# Pseudomonas putida 4-carboxymuconolactone decarboxylase (pcaC)

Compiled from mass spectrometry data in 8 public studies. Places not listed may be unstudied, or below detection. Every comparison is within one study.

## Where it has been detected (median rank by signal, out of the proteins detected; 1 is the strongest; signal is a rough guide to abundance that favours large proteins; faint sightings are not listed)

- cultured cells: no. 970 of 2200 (5 studies, 410 to 1500)

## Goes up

- gacA deletion vs parent strain [engineered Pseudomonas putida KT2440 strain 2162 cells]: 1.9× (n=4)
- 0.2 mM NaF vs no NaF in crcB deletion [Pseudomonas putida KT2440 cells in early exponential growth]: 2.1× (n=3)
- acetate vs glucose as sole carbon source [rhamnolipid-producing Pseudomonas putida JAG1 (KT2440 derivative) cells grown in M9 mineral medium]: 1.7× (n=5)

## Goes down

- isoprenol vs no isoprenol [Pseudomonas putida KT2440 strain HGL0500 cultured in M9 glucose medium]: 3.1× (n=3)
- CRISPRi PP_0368+PP_0751+PP_4189 vs control strain [Pseudomonas putida KT2440 CRISPRi strains engineered for isoprenol production]: 10× (n=3)
- 50 uM PQQ vs DMSO, start-phase culture [Pseudomonas putida KT2440 cells]: 1.8× (n=4)